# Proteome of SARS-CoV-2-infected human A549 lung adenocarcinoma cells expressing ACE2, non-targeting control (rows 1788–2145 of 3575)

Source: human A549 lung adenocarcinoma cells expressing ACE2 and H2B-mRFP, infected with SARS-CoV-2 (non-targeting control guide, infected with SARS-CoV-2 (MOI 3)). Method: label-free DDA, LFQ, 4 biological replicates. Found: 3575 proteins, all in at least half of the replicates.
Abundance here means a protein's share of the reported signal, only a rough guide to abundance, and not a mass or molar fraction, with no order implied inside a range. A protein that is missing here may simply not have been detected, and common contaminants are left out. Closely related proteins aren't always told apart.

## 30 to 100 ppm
AARSD1
AATF
ABCC2
ABHD12
ABR
ACADSB
ACBD5
ACOT7
ACOT9
ADISSP
ADK
ADNP
ADPGK
AIP
ALDH3B1
ANAPC7
ANKFY1
AP1G1
AP3D1
AP3S1
APP
ARHGAP18
ATP5IF1
ATP5MG
ATP6V1C1
ATP6V1H
B4GALT1
BAZ1B
BCAS2
BUD23
C8orf33
CAB39
CASK
CAVIN2
CCDC6
CD109
CD2AP
CDC123
CELF1
CENPV
CHCHD6
CHERP
CHMP4A
CHMP5
CIAO1
CIAO2B
CLIP1
CLPB
CMAS
CNOT1
CNPY3
COLGALT1
COPG2
COPS3
COPS4
COPS5
COQ9
CRKL
CSTF1
CTCF
CTNNB1
CTNNBL1
CTSA
CTSZ
CUL2
CUL3
CUL4B
DAG1
DCTN3
DCTN4
DCUN1D1
DDRGK1
DDX23
DDX27
DDX52
DDX56
DERA
DHPS
DLAT
DNAAF5
DPYSL3
ECE1
EGLN1
EIF4A2
EIF4EBP1
ENSA
EPDR1
EXOC7
EXOSC1
EXOSC10
EXOSC3
FADD
FAHD1
FAHD2A/FAHD2B
FAM136A
FAM3C
FAM98B
FHL2
FIS1
FKBP9
FLII
FLOT2
FMR1
FOXK1
FTSJ3
FXR2
GALM
GBA1
GGT1/GGT3P/GGT2P
GIGYF2
GMFB
GNA13
GNE
GOSR1
GPD2
GPX8
GRSF1
GSK3A
GTF3C1
HDDC2
HDHD5
HEBP2
HERC1
HGD
HGH1
HMOX2
HPCAL1/HPCA
IAH1
IGBP1
ILVBL
IMPDH1
IPO9
IQGAP3
ITGAV
KIF4A
LAMB1
LARP4B
LAS1L
LEMD2
LEO1
LETM1
LIMS1
LSM4
LSM6
LYAR
M6PR
MACROH2A2
MCCC2
MCMBP
MED4
METTL16
MGLL
MOB1B/MOB1A
MPI
MRE11
MRPL15
MRPL19
MRPL4
MRPL48
MRPL9
MRPS11
MRPS12
MRPS16
MRPS18B
MRPS27
MRPS31
MRPS33
MSI2
MTA2
MTHFD1L
MUC5B
NAE1
NCAPH
NCEH1
NDUFA7
NDUFAF2
NDUFAF4
NDUFB4
NDUFS7
NDUFS8
NDUFV2
NEK9
NENF
NHERF1
NHLRC2
NLE1
NLRP2
NOMO1
NRDC
NUBP1
NUCKS1
NUDT1
NUP107
NUP210
NUP214
NUP43
NUP85
NXF1
OXA1L
P4HA1
PARN
PDE12
PFKL
PGP
PHF6
PICALM
PIGK
PIGS
PITPNB
PLAA
PLPBP
PLRG1
PMPCA
PMVK
POLR2B
POLR2H
POLR2J
POLR2M
PPAT
PPP1R12A
PPP1R8
PREB
PREP
PRKAR2A
PRKRA
PRPF3
PRPF31
PRPS2
PRRC1
PRRC2C
PTCD3
PTGES
PTK2
PTPN12
PURA
PUS7
PWP2
PYCR2
PYCR3
PYM1
RAB27B
RAB34
RAB35
RACGAP1
RAD50
RAE1
RBM42
RBMS1/RBMS3
RDH10
RDH11
RELA
RER1
RFC3
RFC4
RFC5
RFK
RHEB
RIF1
RIMOC1
RNF20
RNF213
RPA2
RPL7L1
RSU1
RTF2
SAP18
SCRIB
SDF4
SEC11A
SEC16A
SEC23B
SEC24A
SEC24D
SEL1L
SERPINB9
SETD3
SGPL1
SH3GLB2
SHMT1
SLC25A24
SLC27A2
SLC35A4
SMARCA5
SMARCD1
SNAP23
SNW1
SNX6
SOAT1
SPATS2L
SPPL2A
SRSF11
STAMBP
STIM1
STX7
SUPT5H
SYNE2
SYNJ2BP
TATDN1
TBL1XR1
TBL2
TES
TEX264
THOC6
THOP1
THUMPD1
THUMPD3
TIMM44
TIPRL
TK1
TMA16
TMEM33
TMX3
TOMM34
TOP2B
TOR1AIP2
TP53I3
TPD52L1
TPP1
TRA2A
TRIM16
TRIOBP
TRIP13
TRIR
TRMT10C
TRMT6
TRMT61A
TSC2
TSPAN14
TSR1
TTC9C
UACA
UBE2E2/UBE2E3
UBE2T
UBL5
UBQLN2
UBQLN4
UBXN1
UBXN4
UCHL3
UCK2
UFD1
UFL1
UFM1
USP15
VPS25
VPS28
VTA1
WASF2
WDR12
WDR33
WDR55
XPNPEP1
XRCC1
YKT6
YLPM1
ZFR
ZNF638
ZNRD2